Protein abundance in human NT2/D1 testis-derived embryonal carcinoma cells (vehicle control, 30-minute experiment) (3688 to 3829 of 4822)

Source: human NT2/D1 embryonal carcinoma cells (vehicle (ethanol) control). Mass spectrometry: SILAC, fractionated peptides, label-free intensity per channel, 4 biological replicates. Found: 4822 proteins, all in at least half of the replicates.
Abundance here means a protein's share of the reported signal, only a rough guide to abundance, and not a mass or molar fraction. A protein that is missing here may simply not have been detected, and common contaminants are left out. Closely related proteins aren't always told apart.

{"Rank": 3688, "Gene": "PAXX", "Protein name": "Protein PAXX", "Amount (ppm)": 5.2, "Seen in": "2/4"}
{"Rank": 3689, "Gene": "BCL9", "Protein name": "B-cell CLL/lymphoma 9 protein", "Amount (ppm)": 5.2, "Seen in": "4/4"}
{"Rank": 3690, "Gene": "NCBP2AS2", "Protein name": "Protein NCBP2AS2", "Amount (ppm)": 5.2, "Seen in": "4/4"}
{"Rank": 3691, "Gene": "RFX1", "Protein name": "MHC class II regulatory factor RFX1", "Amount (ppm)": 5.2, "Seen in": "4/4"}
{"Rank": 3692, "Gene": "SLC39A7", "Protein name": "Zinc transporter SLC39A7", "Amount (ppm)": 5.2, "Seen in": "4/4"}
{"Rank": 3693, "Gene": "FBXO2", "Protein name": "F-box only protein 2", "Amount (ppm)": 5.2, "Seen in": "4/4"}
{"Rank": 3694, "Gene": "GGA1", "Protein name": "ADP-ribosylation factor-binding protein GGA1", "Amount (ppm)": 5.1, "Seen in": "4/4"}
{"Rank": 3695, "Gene": "RABGEF1", "Protein name": "Rab5 GDP/GTP exchange factor", "Amount (ppm)": 5.1, "Seen in": "4/4"}
{"Rank": 3696, "Gene": "PDLIM5", "Protein name": "PDZ and LIM domain protein 5", "Amount (ppm)": 5.1, "Seen in": "3/4"}
{"Rank": 3697, "Gene": "TERF1", "Protein name": "Telomeric repeat-binding factor 1", "Amount (ppm)": 5.1, "Seen in": "3/4"}
{"Rank": 3698, "Gene": "CETN3", "Protein name": "Centrin-3", "Amount (ppm)": 5.1, "Seen in": "4/4"}
{"Rank": 3699, "Gene": "HACL1", "Protein name": "2-hydroxyacyl-CoA lyase 1", "Amount (ppm)": 5.1, "Seen in": "3/4"}
{"Rank": 3700, "Gene": "NDC80", "Protein name": "Kinetochore protein NDC80 homolog", "Amount (ppm)": 5.1, "Seen in": "4/4"}
{"Rank": 3701, "Gene": "GOLIM4", "Protein name": "Golgi integral membrane protein 4", "Amount (ppm)": 5.1, "Seen in": "3/4"}
{"Rank": 3702, "Gene": "PSEN1", "Protein name": "Presenilin-1", "Amount (ppm)": 5.1, "Seen in": "4/4"}
{"Rank": 3703, "Gene": "RPF1", "Protein name": "Ribosome production factor 1", "Amount (ppm)": 5.1, "Seen in": "4/4"}
{"Rank": 3704, "Gene": "NME3", "Protein name": "Nucleoside diphosphate kinase 3", "Amount (ppm)": 5.1, "Seen in": "4/4"}
{"Rank": 3705, "Gene": "MBD1", "Protein name": "Methyl-CpG-binding domain protein 1", "Amount (ppm)": 5.1, "Seen in": "4/4"}
{"Rank": 3706, "Gene": "TIPIN", "Protein name": "TIMELESS-interacting protein", "Amount (ppm)": 5.1, "Seen in": "4/4"}
{"Rank": 3707, "Gene": "COMP", "Protein name": "Cartilage oligomeric matrix protein", "Amount (ppm)": 5.1, "Seen in": "4/4"}
{"Rank": 3708, "Gene": "NDUFAF4", "Protein name": "NADH dehydrogenase [ubiquinone] 1 alpha subcomplex assembly factor 4", "Amount (ppm)": 5.1, "Seen in": "3/4"}
{"Rank": 3709, "Gene": "NDFIP1", "Protein name": "NEDD4 family-interacting protein 1", "Amount (ppm)": 5, "Seen in": "4/4"}
{"Rank": 3710, "Gene": "UTF1", "Protein name": "Undifferentiated embryonic cell transcription factor 1", "Amount (ppm)": 5, "Seen in": "4/4"}
{"Rank": 3711, "Gene": "TOR1AIP2", "Protein name": "Torsin-1A-interacting protein 2", "Amount (ppm)": 5, "Seen in": "4/4"}
{"Rank": 3712, "Gene": "HLCS", "Protein name": "Biotin--protein ligase", "Amount (ppm)": 5, "Seen in": "4/4"}
{"Rank": 3713, "Gene": "LCLAT1", "Protein name": "Lysocardiolipin acyltransferase 1", "Amount (ppm)": 5, "Seen in": "3/4"}
{"Rank": 3714, "Gene": "UBR1", "Protein name": "E3 ubiquitin-protein ligase UBR1", "Amount (ppm)": 5, "Seen in": "4/4"}
{"Rank": 3715, "Gene": "FAM136A", "Protein name": "Protein FAM136A", "Amount (ppm)": 5, "Seen in": "4/4"}
{"Rank": 3716, "Gene": "URI1", "Protein name": "Unconventional prefoldin RPB5 interactor 1", "Amount (ppm)": 5, "Seen in": "3/4"}
{"Rank": 3717, "Gene": "ARHGEF1", "Protein name": "Rho guanine nucleotide exchange factor 1", "Amount (ppm)": 5, "Seen in": "4/4"}
{"Rank": 3718, "Gene": "EIF4EBP1", "Protein name": "Eukaryotic translation initiation factor 4E-binding protein 1", "Amount (ppm)": 5, "Seen in": "4/4"}
{"Rank": 3719, "Gene": "ZC4H2", "Protein name": "Zinc finger C4H2 domain-containing protein", "Amount (ppm)": 4.9, "Seen in": "4/4"}
{"Rank": 3720, "Gene": "RAB3D", "Protein name": "Ras-related protein Rab-3D", "Amount (ppm)": 4.9, "Seen in": "4/4"}
{"Rank": 3721, "Gene": "RRP36", "Protein name": "Ribosomal RNA processing protein 36 homolog", "Amount (ppm)": 4.9, "Seen in": "4/4"}
{"Rank": 3722, "Gene": "RMDN3", "Protein name": "Regulator of microtubule dynamics protein 3", "Amount (ppm)": 4.9, "Seen in": "4/4"}
{"Rank": 3723, "Gene": "TXNDC15", "Protein name": "Thioredoxin domain-containing protein 15", "Amount (ppm)": 4.9, "Seen in": "4/4"}
{"Rank": 3724, "Gene": "IRF2BP1", "Protein name": "Interferon regulatory factor 2-binding protein 1", "Amount (ppm)": 4.9, "Seen in": "4/4"}
{"Rank": 3725, "Gene": "TADA3", "Protein name": "Transcriptional adapter 3", "Amount (ppm)": 4.9, "Seen in": "3/4"}
{"Rank": 3726, "Gene": "NSMCE1", "Protein name": "Non-structural maintenance of chromosomes element 1 homolog", "Amount (ppm)": 4.9, "Seen in": "4/4"}
{"Rank": 3727, "Gene": "ZNF384", "Protein name": "Zinc finger protein 384", "Amount (ppm)": 4.9, "Seen in": "4/4"}
{"Rank": 3728, "Gene": "MAP3K20", "Protein name": "Mitogen-activated protein kinase kinase kinase 20", "Amount (ppm)": 4.9, "Seen in": "4/4"}
{"Rank": 3729, "Gene": "TAX1BP1", "Protein name": "Tax1-binding protein 1", "Amount (ppm)": 4.9, "Seen in": "3/4"}
{"Rank": 3730, "Gene": "PPIL2", "Protein name": "RING-type E3 ubiquitin-protein ligase PPIL2", "Amount (ppm)": 4.9, "Seen in": "4/4"}
{"Rank": 3731, "Gene": "ZNRF2", "Protein name": "E3 ubiquitin-protein ligase ZNRF2", "Amount (ppm)": 4.9, "Seen in": "4/4"}
{"Rank": 3732, "Gene": "METTL14", "Protein name": "N(6)-adenosine-methyltransferase non-catalytic subunit METTL14", "Amount (ppm)": 4.9, "Seen in": "4/4"}
{"Rank": 3733, "Gene": "SRC", "Protein name": "Proto-oncogene tyrosine-protein kinase Src", "Amount (ppm)": 4.9, "Seen in": "4/4"}
{"Rank": 3734, "Gene": "TMX4", "Protein name": "Thioredoxin-related transmembrane protein 4", "Amount (ppm)": 4.8, "Seen in": "4/4"}
{"Rank": 3735, "Gene": "CLP1", "Protein name": "Polyribonucleotide 5'-hydroxyl-kinase Clp1", "Amount (ppm)": 4.8, "Seen in": "3/4"}
{"Rank": 3736, "Gene": "POFUT1", "Protein name": "GDP-fucose protein O-fucosyltransferase 1", "Amount (ppm)": 4.8, "Seen in": "3/4"}
{"Rank": 3737, "Gene": "CNNM4", "Protein name": "Metal transporter CNNM4", "Amount (ppm)": 4.8, "Seen in": "4/4"}
{"Rank": 3738, "Gene": "ISY1", "Protein name": "Pre-mRNA-splicing factor ISY1 homolog", "Amount (ppm)": 4.8, "Seen in": "4/4"}
{"Rank": 3739, "Gene": "MTMR12", "Protein name": "Myotubularin-related protein 12", "Amount (ppm)": 4.8, "Seen in": "4/4"}
{"Rank": 3740, "Gene": "RBM33", "Protein name": "RNA-binding protein 33", "Amount (ppm)": 4.8, "Seen in": "4/4"}
{"Rank": 3741, "Gene": "MIA2", "Protein name": "Melanoma inhibitory activity protein 2", "Amount (ppm)": 4.8, "Seen in": "4/4"}
{"Rank": 3742, "Gene": "FMR1", "Protein name": "Fragile X messenger ribonucleoprotein 1", "Amount (ppm)": 4.8, "Seen in": "4/4"}
{"Rank": 3743, "Gene": "SHPRH", "Protein name": "E3 ubiquitin-protein ligase SHPRH", "Amount (ppm)": 4.8, "Seen in": "2/4"}
{"Rank": 3744, "Gene": "MIER1", "Protein name": "Mesoderm induction early response protein 1", "Amount (ppm)": 4.8, "Seen in": "4/4"}
{"Rank": 3745, "Gene": "NSUN4", "Protein name": "5-cytosine rRNA methyltransferase NSUN4", "Amount (ppm)": 4.8, "Seen in": "4/4"}
{"Rank": 3746, "Gene": "ERCC3", "Protein name": "General transcription and DNA repair factor IIH helicase/translocase subunit XPB", "Amount (ppm)": 4.8, "Seen in": "4/4"}
{"Rank": 3747, "Gene": "SPPL2A", "Protein name": "Signal peptide peptidase-like 2A", "Amount (ppm)": 4.8, "Seen in": "4/4"}
{"Rank": 3748, "Gene": "NECTIN1", "Protein name": "Nectin-1", "Amount (ppm)": 4.7, "Seen in": "4/4"}
{"Rank": 3749, "Gene": "RPIA", "Protein name": "Ribose-5-phosphate isomerase", "Amount (ppm)": 4.7, "Seen in": "4/4"}
{"Rank": 3750, "Gene": "LDLRAP1", "Protein name": "Low density lipoprotein receptor adapter protein 1", "Amount (ppm)": 4.7, "Seen in": "3/4"}
{"Rank": 3751, "Gene": "NUMB", "Protein name": "Protein numb homolog", "Amount (ppm)": 4.7, "Seen in": "4/4"}
{"Rank": 3752, "Gene": "SPINDOC", "Protein name": "Spindlin interactor and repressor of chromatin-binding protein", "Amount (ppm)": 4.7, "Seen in": "4/4"}
{"Rank": 3753, "Gene": "UBE2L6", "Protein name": "Ubiquitin/ISG15-conjugating enzyme E2 L6", "Amount (ppm)": 4.7, "Seen in": "4/4"}
{"Rank": 3754, "Gene": "GSDME", "Protein name": "Gasdermin-E", "Amount (ppm)": 4.7, "Seen in": "3/4"}
{"Rank": 3755, "Gene": "SELENOI", "Protein name": "Ethanolaminephosphotransferase 1", "Amount (ppm)": 4.7, "Seen in": "4/4"}
{"Rank": 3756, "Gene": "NCK2", "Protein name": "Cytoplasmic protein NCK2", "Amount (ppm)": 4.7, "Seen in": "3/4"}
{"Rank": 3757, "Gene": "HIP1R", "Protein name": "Huntingtin-interacting protein 1-related protein", "Amount (ppm)": 4.7, "Seen in": "4/4"}
{"Rank": 3758, "Gene": "ARHGAP35", "Protein name": "Rho GTPase-activating protein 35", "Amount (ppm)": 4.7, "Seen in": "4/4"}
{"Rank": 3759, "Gene": "TNFRSF8", "Protein name": "Tumor necrosis factor receptor superfamily member 8", "Amount (ppm)": 4.7, "Seen in": "2/4"}
{"Rank": 3760, "Gene": "RAB5B", "Protein name": "Ras-related protein Rab-5B", "Amount (ppm)": 4.7, "Seen in": "3/4"}
{"Rank": 3761, "Gene": "BAZ1A", "Protein name": "Bromodomain adjacent to zinc finger domain protein 1A", "Amount (ppm)": 4.6, "Seen in": "4/4"}
{"Rank": 3762, "Gene": "CDKN2AIP", "Protein name": "CDKN2A-interacting protein", "Amount (ppm)": 4.6, "Seen in": "4/4"}
{"Rank": 3763, "Gene": "TACC2", "Protein name": "Transforming acidic coiled-coil-containing protein 2", "Amount (ppm)": 4.6, "Seen in": "4/4"}
{"Rank": 3764, "Gene": "C8orf33", "Protein name": "UPF0488 protein C8orf33", "Amount (ppm)": 4.6, "Seen in": "4/4"}
{"Rank": 3765, "Gene": "TBPL1", "Protein name": "TATA box-binding protein-like 1", "Amount (ppm)": 4.6, "Seen in": "3/4"}
{"Rank": 3766, "Gene": "CACTIN", "Protein name": "Splicing factor Cactin", "Amount (ppm)": 4.6, "Seen in": "3/4"}
{"Rank": 3767, "Gene": "CAPN5", "Protein name": "Calpain-5", "Amount (ppm)": 4.6, "Seen in": "3/4"}
{"Rank": 3768, "Gene": "ERLIN1", "Protein name": "Erlin-1", "Amount (ppm)": 4.6, "Seen in": "3/4"}
{"Rank": 3769, "Gene": "IMPACT", "Protein name": "Protein IMPACT", "Amount (ppm)": 4.6, "Seen in": "3/4"}
{"Rank": 3770, "Gene": "LRCH4", "Protein name": "Leucine-rich repeat and calponin homology domain-containing protein 4", "Amount (ppm)": 4.6, "Seen in": "4/4"}
{"Rank": 3771, "Gene": "VPS13C", "Protein name": "Intermembrane lipid transfer protein VPS13C", "Amount (ppm)": 4.6, "Seen in": "4/4"}
{"Rank": 3772, "Gene": "SPG7", "Protein name": "Mitochondrial inner membrane m-AAA protease component paraplegin", "Amount (ppm)": 4.6, "Seen in": "3/4"}
{"Rank": 3773, "Gene": "TASOR", "Protein name": "Protein TASOR", "Amount (ppm)": 4.6, "Seen in": "4/4"}
{"Rank": 3774, "Gene": "BCR", "Protein name": "Breakpoint cluster region protein", "Amount (ppm)": 4.6, "Seen in": "4/4"}
{"Rank": 3775, "Gene": "VPS37A", "Protein name": "Vacuolar protein sorting-associated protein 37A", "Amount (ppm)": 4.6, "Seen in": "4/4"}
{"Rank": 3776, "Gene": "WTAP", "Protein name": "Pre-mRNA-splicing regulator WTAP", "Amount (ppm)": 4.6, "Seen in": "4/4"}
{"Rank": 3777, "Gene": "PCYOX1L", "Protein name": "Prenylcysteine oxidase 1-like", "Amount (ppm)": 4.6, "Seen in": "3/4"}
{"Rank": 3778, "Gene": "CPNE2", "Protein name": "Copine-2", "Amount (ppm)": 4.5, "Seen in": "4/4"}
{"Rank": 3779, "Gene": "C1orf52", "Protein name": "UPF0690 protein C1orf52", "Amount (ppm)": 4.5, "Seen in": "3/4"}
{"Rank": 3780, "Gene": "AKAP13", "Protein name": "A-kinase anchor protein 13", "Amount (ppm)": 4.5, "Seen in": "4/4"}
{"Rank": 3781, "Gene": "TRAFD1", "Protein name": "TRAF-type zinc finger domain-containing protein 1", "Amount (ppm)": 4.5, "Seen in": "4/4"}
{"Rank": 3782, "Gene": "LARP7", "Protein name": "La-related protein 7", "Amount (ppm)": 4.5, "Seen in": "3/4"}
{"Rank": 3783, "Gene": "IGSF3", "Protein name": "Immunoglobulin superfamily member 3", "Amount (ppm)": 4.5, "Seen in": "4/4"}
{"Rank": 3784, "Gene": "ALG5", "Protein name": "Dolichyl-phosphate beta-glucosyltransferase", "Amount (ppm)": 4.5, "Seen in": "4/4"}
{"Rank": 3785, "Gene": "SYPL1", "Protein name": "Synaptophysin-like protein 1", "Amount (ppm)": 4.5, "Seen in": "2/4"}
{"Rank": 3786, "Gene": "ARID4B", "Protein name": "AT-rich interactive domain-containing protein 4B", "Amount (ppm)": 4.5, "Seen in": "4/4"}
{"Rank": 3787, "Gene": "ZNF532", "Protein name": "Zinc finger protein 532", "Amount (ppm)": 4.5, "Seen in": "3/4"}
{"Rank": 3788, "Gene": "DTNB", "Protein name": "Dystrobrevin beta", "Amount (ppm)": 4.5, "Seen in": "3/4"}
{"Rank": 3789, "Gene": "OTUD4", "Protein name": "OTU domain-containing protein 4", "Amount (ppm)": 4.5, "Seen in": "3/4"}
{"Rank": 3790, "Gene": "ECHDC1", "Protein name": "Ethylmalonyl-CoA decarboxylase", "Amount (ppm)": 4.5, "Seen in": "4/4"}
{"Rank": 3791, "Gene": "PCYT2", "Protein name": "Ethanolamine-phosphate cytidylyltransferase", "Amount (ppm)": 4.5, "Seen in": "3/4"}
{"Rank": 3792, "Gene": "LRP6", "Protein name": "Low-density lipoprotein receptor-related protein 6", "Amount (ppm)": 4.5, "Seen in": "3/4"}
{"Rank": 3793, "Gene": "CTTNBP2NL", "Protein name": "CTTNBP2 N-terminal-like protein", "Amount (ppm)": 4.5, "Seen in": "4/4"}
{"Rank": 3794, "Gene": "PPP6R1", "Protein name": "Serine/threonine-protein phosphatase 6 regulatory subunit 1", "Amount (ppm)": 4.5, "Seen in": "4/4"}
{"Rank": 3795, "Gene": "ZNF273/ZNF607/SCEL", "Protein name": "Zinc finger protein 273", "Amount (ppm)": 4.4, "Seen in": "4/4"}
{"Rank": 3796, "Gene": "HOMER1", "Protein name": "Homer protein homolog 1", "Amount (ppm)": 4.4, "Seen in": "3/4"}
{"Rank": 3797, "Gene": "RAD18", "Protein name": "E3 ubiquitin-protein ligase RAD18", "Amount (ppm)": 4.4, "Seen in": "3/4"}
{"Rank": 3798, "Gene": "ZCRB1", "Protein name": "Zinc finger CCHC-type and RNA-binding motif-containing protein 1", "Amount (ppm)": 4.4, "Seen in": "4/4"}
{"Rank": 3799, "Gene": "PPDPF", "Protein name": "Pancreatic progenitor cell differentiation and proliferation factor", "Amount (ppm)": 4.4, "Seen in": "2/4"}
{"Rank": 3800, "Gene": "PRDM14", "Protein name": "PR domain zinc finger protein 14", "Amount (ppm)": 4.4, "Seen in": "4/4"}
{"Rank": 3801, "Gene": "SENP3", "Protein name": "Sentrin-specific protease 3", "Amount (ppm)": 4.4, "Seen in": "3/4"}
{"Rank": 3802, "Gene": "CMSS1", "Protein name": "Protein CMSS1", "Amount (ppm)": 4.4, "Seen in": "3/4"}
{"Rank": 3803, "Gene": "HERC4", "Protein name": "Probable E3 ubiquitin-protein ligase HERC4", "Amount (ppm)": 4.4, "Seen in": "3/4"}
{"Rank": 3804, "Gene": "HDHD3", "Protein name": "Haloacid dehalogenase-like hydrolase domain-containing protein 3", "Amount (ppm)": 4.4, "Seen in": "3/4"}
{"Rank": 3805, "Gene": "KIRREL1", "Protein name": "Kin of IRRE-like protein 1", "Amount (ppm)": 4.4, "Seen in": "4/4"}
{"Rank": 3806, "Gene": "ITGA5", "Protein name": "Integrin alpha-5", "Amount (ppm)": 4.4, "Seen in": "3/4"}
{"Rank": 3807, "Gene": "PIK3R2", "Protein name": "Phosphatidylinositol 3-kinase regulatory subunit beta", "Amount (ppm)": 4.4, "Seen in": "3/4"}
{"Rank": 3808, "Gene": "IFT80/TRIM59", "Protein name": "Intraflagellar transport protein 80 homolog", "Amount (ppm)": 4.4, "Seen in": "4/4"}
{"Rank": 3809, "Gene": "CREBBP", "Protein name": "CREB-binding protein", "Amount (ppm)": 4.4, "Seen in": "4/4"}
{"Rank": 3810, "Gene": "PRORP", "Protein name": "Mitochondrial ribonuclease P catalytic subunit", "Amount (ppm)": 4.3, "Seen in": "4/4"}
{"Rank": 3811, "Gene": "TFE3", "Protein name": "Transcription factor E3", "Amount (ppm)": 4.3, "Seen in": "4/4"}
{"Rank": 3812, "Gene": "ODF1", "Protein name": "Outer dense fiber protein 1", "Amount (ppm)": 4.3, "Seen in": "4/4"}
{"Rank": 3813, "Gene": "SNX17", "Protein name": "Sorting nexin-17", "Amount (ppm)": 4.3, "Seen in": "3/4"}
{"Rank": 3814, "Gene": "VWA8", "Protein name": "von Willebrand factor A domain-containing protein 8", "Amount (ppm)": 4.3, "Seen in": "4/4"}
{"Rank": 3815, "Gene": "DDX31", "Protein name": "ATP-dependent DNA helicase DDX31", "Amount (ppm)": 4.3, "Seen in": "4/4"}
{"Rank": 3816, "Gene": "BRD2", "Protein name": "Bromodomain-containing protein 2", "Amount (ppm)": 4.3, "Seen in": "4/4"}
{"Rank": 3817, "Gene": "MAGT1", "Protein name": "Dolichyl-diphosphooligosaccharide--protein glycosyltransferase subunit MAGT1", "Amount (ppm)": 4.3, "Seen in": "4/4"}
{"Rank": 3818, "Gene": "ZNF316", "Protein name": "Zinc finger protein 316", "Amount (ppm)": 4.3, "Seen in": "3/4"}
{"Rank": 3819, "Gene": "GSKIP", "Protein name": "GSK3B-interacting protein", "Amount (ppm)": 4.3, "Seen in": "2/4"}
{"Rank": 3820, "Gene": "RPP30", "Protein name": "Ribonuclease P protein subunit p30", "Amount (ppm)": 4.3, "Seen in": "4/4"}
{"Rank": 3821, "Gene": "CCDC97", "Protein name": "Coiled-coil domain-containing protein 97", "Amount (ppm)": 4.2, "Seen in": "3/4"}
{"Rank": 3822, "Gene": "CCND2", "Protein name": "G1/S-specific cyclin-D2", "Amount (ppm)": 4.2, "Seen in": "3/4"}
{"Rank": 3823, "Gene": "SHPK", "Protein name": "Sedoheptulokinase", "Amount (ppm)": 4.2, "Seen in": "3/4"}
{"Rank": 3824, "Gene": "GTPBP10", "Protein name": "GTP-binding protein 10", "Amount (ppm)": 4.2, "Seen in": "4/4"}
{"Rank": 3825, "Gene": "ACYP1", "Protein name": "Acylphosphatase-1", "Amount (ppm)": 4.2, "Seen in": "3/4"}
{"Rank": 3826, "Gene": "TRIM27", "Protein name": "Zinc finger protein RFP", "Amount (ppm)": 4.2, "Seen in": "4/4"}
{"Rank": 3827, "Gene": "BCS1L", "Protein name": "Mitochondrial chaperone BCS1", "Amount (ppm)": 4.2, "Seen in": "4/4"}
{"Rank": 3828, "Gene": "EMC10", "Protein name": "ER membrane protein complex subunit 10", "Amount (ppm)": 4.2, "Seen in": "4/4"}
{"Rank": 3829, "Gene": "ODR4", "Protein name": "Protein odr-4 homolog", "Amount (ppm)": 4.2, "Seen in": "4/4"}